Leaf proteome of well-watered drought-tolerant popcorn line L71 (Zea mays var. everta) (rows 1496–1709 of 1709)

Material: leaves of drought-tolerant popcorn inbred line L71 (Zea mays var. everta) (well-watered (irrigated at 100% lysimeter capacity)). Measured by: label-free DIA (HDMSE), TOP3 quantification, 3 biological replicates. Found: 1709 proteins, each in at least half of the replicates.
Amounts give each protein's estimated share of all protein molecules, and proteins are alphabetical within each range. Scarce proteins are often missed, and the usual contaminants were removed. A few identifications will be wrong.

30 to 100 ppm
  A0A1D6DPM7 VOC domain-containing protein
  BX8 DIMBOA UDP-glucosyltransferase BX8
  FER2 Ferredoxin-2, chloroplastic
  GLGS Glucose-1-phosphate adenylyltransferase small subunit
  HSP82 Heat shock protein 82
  LOC100037765 Glucan endo-13-beta-glucosidase homolog1
  LOC100170238 Tryptophan synthase
  LOC100174972 Dhurrinase-like B-glucosidase
  LOC100191165 3-deoxy-8-phosphooctulonate synthase
  LOC100191322 Electron transfer flavoprotein subunit alpha
  LOC100191598 17.4 kDa class III heat shock protein
  LOC100191769 Peroxidase
  LOC100191950 Glycerol-3-phosphate dehydrogenase
  LOC100191977 Argininosuccinate lyase
  LOC100193235 Putative chaperone clbp family protein
  LOC100193477 T-complex protein 1 subunit zeta
  LOC100193773 Glycosyltransferase
  LOC100194135 Natterin-4
  LOC100216896 40S ribosomal protein S14
  LOC100217141 Purple acid phosphatase
  LOC100217267 Chaperone DnaJ-domain superfamily protein
  LOC100272455 Calmodulin
  LOC100273204 Putative sarcosine oxidase
  LOC100273295 Plasma membrane-associated cation-binding protein 1
  LOC100273769 Hydroxyisourate hydrolase
  LOC100275297 Alba DNA/RNA-binding protein
  LOC100279736 GTP-binding protein SAR1A
  LOC100279846 Glycosyltransferase
  LOC100279992 Heat shock protein 90-5 chloroplastic
  LOC100281070 Glycosyltransferase
  LOC100281485 Asparaginyl-tRNA synthetase, cytoplasmic 3
  LOC100282113 Adenine nucleotide alpha hydrolase-like superfamily protein
  LOC100282267 Actin-1
  LOC100282567 Eukaryotic translation initiation factor 6
  LOC100282847 UDP-glucose 6-dehydrogenase
  LOC100283088 Glycosyltransferase
  LOC100283536 HXXXD-type acyl-transferase family protein
  LOC100284806 DNA-damage-repair/toleration protein DRT102
  LOC100285141 Calmodulin
  LOC100285364 Ribonucleoprotein A
  LOC100285725 ABA-responsive protein
  LOC100285899 Peroxidase
  LOC100285982 LSM7-like
  LOC100286003 Heat shock protein 90-6 mitochondrial
  LOC100286188 Temperature-induced lipocalin-1
  LOC100304311 Zn-dependent exopeptidase superfamily protein
  LOC100382373 [Fructose-bisphosphate aldolase]-lysine N-methyltransferase chloroplastic
  LOC100383428 Chaperone protein ClpD chloroplastic
  LOC100383793 Heat shock protein 90-5 chloroplastic
  LOC100384634 Peroxidase
  LOC103625946 Tsr2248 protein
  LOC103629730 Pectin lyase-like superfamily protein
  LOC103630457 GroES-like zinc-binding alcohol dehydrogenase family protein
  LOC103631988 Polynucleotide phosphorylase 1
  LOC103634220 17.4 kDa class I heat shock protein
  LOC103634611 Phosphoglycerate mutase (2,3-diphosphoglycerate-independent)
  LOC103646667 Putative translation elongation/initiation factor family protein
  LOC103649606 Lecithin-cholesterol acyltransferase-like 1
  LOC103650331 Beta-glucosidase 17
  LOC542172 GTP-binding protein SAR1A
  LOC542342 1,4-alpha-glucan branching enzyme
  LOC542368 Glyceraldehyde-3-phosphate dehydrogenase GAPA1 chloroplastic
  LOC542421 Calnexin homolog2
  LOC542505 Peroxidase
  LOC542510 Phosphotransferase
  LOC542713 Ferredoxin--NADP reductase, chloroplastic
  LOC732753 Cysteine proteinase inhibitor
  LOC732816 Thiamine-phosphate pyrophosphorylase
  ZEAMMB73_Zm00001d003081 Glutaredoxin homolog1
  ZEAMMB73_Zm00001d003298 Actin-7
  ZEAMMB73_Zm00001d003947 2-oxoglutarate dehydrogenase E1 component
  ZEAMMB73_Zm00001d004960 2-isopropylmalate synthase
  ZEAMMB73_Zm00001d005378 Lecithin-cholesterol acyltransferase-like 1
  ZEAMMB73_Zm00001d008271 Hydroxymethylglutaryl-CoA lyase
  ZEAMMB73_Zm00001d008284 26S proteasome regulatory subunit RPN11
  ZEAMMB73_Zm00001d008591 Octicosapeptide/Phox/Bem1p family protein
  ZEAMMB73_Zm00001d009182 3-hydroxyacyl-CoA dehydrogenase
  ZEAMMB73_Zm00001d009753 ATP-dependent zinc metalloprotease FTSH 4 mitochondrial
  ZEAMMB73_Zm00001d010358 Malic enzyme
  ZEAMMB73_Zm00001d010422 Pollen-specific protein-like
  ZEAMMB73_Zm00001d011099 Methionine S-methyltransferase
  ZEAMMB73_Zm00001d011705 WD-40 repeat-containing protein MSI4
  ZEAMMB73_Zm00001d011855 OMPdecase
  ZEAMMB73_Zm00001d012681 Adenylate kinase
  ZEAMMB73_Zm00001d013019 Mitochondrial Rho GTPase
  ZEAMMB73_Zm00001d013751 UDP-arabinopyranose mutase 3
  ZEAMMB73_Zm00001d015886 26S protease regulatory subunit 6B-like protein
  ZEAMMB73_Zm00001d016542 FAD/NAD(P)-binding oxidoreductase
  ZEAMMB73_Zm00001d017119 Glucose-6-phosphate 1-dehydrogenase
  ZEAMMB73_Zm00001d017676 Acetylornithine deacetylase
  ZEAMMB73_Zm00001d018309 MSS1-like protein
  ZEAMMB73_Zm00001d019123 Survival protein SurE-like phosphatase/nucleotidase
  ZEAMMB73_Zm00001d019312 Dirigent protein
  ZEAMMB73_Zm00001d019486 40S ribosomal protein S4-3
  ZEAMMB73_Zm00001d019992 Putative mitochondrial-processing peptidase subunit beta mitochondrial
  ZEAMMB73_Zm00001d019999 40S ribosomal protein S4-3
  ZEAMMB73_Zm00001d020342 Elongation factor 2
  ZEAMMB73_Zm00001d022383 L-ascorbate peroxidase
  ZEAMMB73_Zm00001d022591 Phospholipid:diacylglycerol acyltransferase 1
  ZEAMMB73_Zm00001d023416 H(+)-exporting diphosphatase
  ZEAMMB73_Zm00001d023538 Long chain acyl-CoA synthetase 9 chloroplastic
  ZEAMMB73_Zm00001d024493 Valyl-tRNA synthetase
  ZEAMMB73_Zm00001d024739 Heat shock 70 kDa protein mitochondrial
  ZEAMMB73_Zm00001d026422 Pectinesterase
  ZEAMMB73_Zm00001d027826 Serine/threonine-protein phosphatase PP2A-4 catalytic subunit
  ZEAMMB73_Zm00001d028194 Putative mitochondrial-processing peptidase subunit beta mitochondrial
  ZEAMMB73_Zm00001d028921 L-Aspartase-like family protein
  ZEAMMB73_Zm00001d031627 Nuclear transport factor 2A
  ZEAMMB73_Zm00001d033910 Glucose-1-phosphate adenylyltransferase
  ZEAMMB73_Zm00001d033957 Helix-loop-helix DNA-binding domain containing protein
  ZEAMMB73_Zm00001d035756 Leucine-rich repeat (LRR) family protein
  ZEAMMB73_Zm00001d035797 DEAD-box ATP-dependent RNA helicase 7
  ZEAMMB73_Zm00001d036086 Phosphopyruvate hydratase
  ZEAMMB73_Zm00001d037526 Chaperonin 60 subunit beta 2 chloroplastic
  ZEAMMB73_Zm00001d037590 Protein disulfide-isomerase
  ZEAMMB73_Zm00001d037700 Heat shock protein 4
  ZEAMMB73_Zm00001d037768 Threonine synthase 1 chloroplastic
  ZEAMMB73_Zm00001d037876 Putative ribosomal protein S4 (RPS4A) family protein
  ZEAMMB73_Zm00001d038792 Phosphotransferase
  ZEAMMB73_Zm00001d039374 RING-H2 finger protein ATL3
  ZEAMMB73_Zm00001d039422 Phosphoribosylaminoimidazole carboxylase family protein / AIR carboxylase family protein
  ZEAMMB73_Zm00001d039547 Glutaminyl-tRNA synthetase
  ZEAMMB73_Zm00001d039865 Triose phosphate isomerase4
  ZEAMMB73_Zm00001d040686 Chloroplast protein-transporting ATPase
  ZEAMMB73_Zm00001d041861 Alpha-galactosidase
  ZEAMMB73_Zm00001d042338 Dynamin-related protein 3A
  ZEAMMB73_Zm00001d042344 Stearoyl-acyl-carrier-protein desaturase1
  ZEAMMB73_Zm00001d043348 Acetamidase/Formamidase family protein
  ZEAMMB73_Zm00001d043682 WD-repeat protein RBAP2
  ZEAMMB73_Zm00001d044497 Thioredoxin family Trp26
  ZEAMMB73_Zm00001d044648 Non-reducing end alpha-L-arabinofuranosidase
  ZEAMMB73_Zm00001d045042 Sucrose synthase
  ZEAMMB73_Zm00001d047893 Phosphoenolpyruvate carboxykinase (ATP)
  ZEAMMB73_Zm00001d048021 Allene oxide synthase1
  ZEAMMB73_Zm00001d048856 Seryl-tRNA synthetase
  ZEAMMB73_Zm00001d049619 60S acidic ribosomal protein P0-2
  ZEAMMB73_Zm00001d050022 Photosynthetic NDH subunit of subcomplex B 1 chloroplastic
  ZEAMMB73_Zm00001d050687 ATP synthase subunit beta chloroplastic
  ZEAMMB73_Zm00001d050915 Ypt homolog3
  ZEAMMB73_Zm00001d051564 Inorganic diphosphatase
  ZEAMMB73_Zm00001d051567 Alpha/beta-Hydrolases superfamily protein
  ZEAMMB73_Zm00001d052314 Ubiquitin-activating enzyme E1 2
  ZEAMMB73_Zm00001d053545 NAD(P)-binding Rossmann-fold superfamily protein

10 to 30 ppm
  A0A1D6FZ08 GDSL esterase/lipase
  GRP Glycine-rich RNA binding protein
  IFRH Isoflavone reductase homolog IRL
  LOC100191560 ATP-dependent zinc metalloprotease FTSH 6 chloroplastic
  LOC100192865 Proteasome subunit beta
  LOC100216729 Chlorophyll a-b binding protein, chloroplastic
  LOC100274472 Glutamate-oxaloacetate transaminase5
  LOC100280390 Glutathione S-transferase family protein
  LOC100280801 40S ribosomal protein S25
  LOC100282109 Stem 28 kDa glycoprotein
  LOC100282589 Polygalacturonase
  LOC100282781 Nascent polypeptide-associated complex subunit beta
  LOC100283325 60S ribosomal protein L9
  LOC100283555 Prolyl-tRNA synthetase
  LOC100285211 Putative UDP-arabinopyranose mutase 5
  LOC100502020 Fructose-bisphosphate aldolase
  LOC103628533 Peroxidase
  LOC103635138 H(+)-exporting diphosphatase
  LOC103650330 Beta-glucosidase 17
  LOC103653431 Cell division control protein 48 homolog D
  LOC541780 Chaperone protein ClpB1
  ZEAMMB73_Zm00001d002003 Formylglycinamide ribonucleotide amidotransferase
  ZEAMMB73_Zm00001d002034 6,7-dimethyl-8-ribityllumazine synthase
  ZEAMMB73_Zm00001d003373 AAA domain-containing protein
  ZEAMMB73_Zm00001d006242 3-dehydroquinate synthase chloroplastic
  ZEAMMB73_Zm00001d006476 Aconitate hydratase
  ZEAMMB73_Zm00001d007706 Heat shock 70 kDa protein 14
  ZEAMMB73_Zm00001d008612 Putative homeobox DNA-binding domain superfamily protein
  ZEAMMB73_Zm00001d009594 Aspartic proteinase A1
  ZEAMMB73_Zm00001d013865 Putative serine protease EDA2
  ZEAMMB73_Zm00001d018542 DEAD-box ATP-dependent RNA helicase 34
  ZEAMMB73_Zm00001d019693 40S ribosomal protein S4-3
  ZEAMMB73_Zm00001d021908 Succinate--CoA ligase
  ZEAMMB73_Zm00001d022388 Ferredoxin-dependent glutamate synthase, chloroplastic
  ZEAMMB73_Zm00001d023715 Alpha-galactosidase
  ZEAMMB73_Zm00001d024194 Aspartic proteinase A1
  ZEAMMB73_Zm00001d027326 Actin-related protein 4
  ZEAMMB73_Zm00001d028653 dTDP-glucose dehydratase homolog csu219
  ZEAMMB73_Zm00001d029360 Granule-bound starch synthase 1 chloroplastic/amyloplastic
  ZEAMMB73_Zm00001d030216 Triosephosphate isomerase cytosolic
  ZEAMMB73_Zm00001d031929 Dihydroxy-acid dehydratase chloroplastic
  ZEAMMB73_Zm00001d033210 Chaperone protein dnaJ 3
  ZEAMMB73_Zm00001d033552 ATPase 4 plasma membrane-type
  ZEAMMB73_Zm00001d038841 Putative aldehyde dehydrogenase MIS1
  ZEAMMB73_Zm00001d039042 14-3-3-like protein GF14 nu
  ZEAMMB73_Zm00001d039916 Octicosapeptide/Phox/Bem1p family protein
  ZEAMMB73_Zm00001d040584 ATP-dependent DNA helicase
  ZEAMMB73_Zm00001d040997 Legumin-like protein
  ZEAMMB73_Zm00001d041214 Plasma membrane ATPase
  ZEAMMB73_Zm00001d042922 Putative mediator of RNA polymerase II transcription subunit 37c
  ZEAMMB73_Zm00001d043309 Glycosyl hydrolase family protein
  ZEAMMB73_Zm00001d043628 Acetohydroxy-acid reductoisomerase
  ZEAMMB73_Zm00001d044396 Chlorophyll a-b binding protein, chloroplastic
  ZEAMMB73_Zm00001d045085 Carboxypeptidase
  ZEAMMB73_Zm00001d045706 Restorer of fertility2
  ZEAMMB73_Zm00001d046693 30S ribosomal protein S8, chloroplastic
  ZEAMMB73_Zm00001d048174 Seryl-tRNA synthetase
  ZEAMMB73_Zm00001d048689 AAA-type ATPase family protein
  ZEAMMB73_Zm00001d048690 Carboxypeptidase
  ZEAMMB73_Zm00001d050344 Callose synthase 7
  ZEAMMB73_Zm00001d051754 Aldehyde dehydrogenase2
  ZEAMMB73_Zm00001d052493 Aluminum induced protein with YGL and LRDR motifs
  ZEAMMB73_Zm00001d053279 Chaperonin 60 subunit beta 2 chloroplastic
  ZEAMMB73_Zm00001d053572 RNA-binding (RRM/RBD/RNP motifs) family protein
  ZEAMMB73_Zm00001d053580 Dihydrolipoamide acetyltransferase component of pyruvate dehydrogenase complex

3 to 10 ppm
  ZEAMMB73_Zm00001d002426 Thylakoid lumenal 29 kDa protein chloroplastic
  ZEAMMB73_Zm00001d008437 Protein MEI2-like 1
  ZEAMMB73_Zm00001d014880 3'-5'-exoribonuclease family protein
  ZEAMMB73_Zm00001d019266 Glucose-1-phosphate adenylyltransferase
  ZEAMMB73_Zm00001d030183 40S ribosomal protein S4-3
  ZEAMMB73_Zm00001d040274 Importin subunit alpha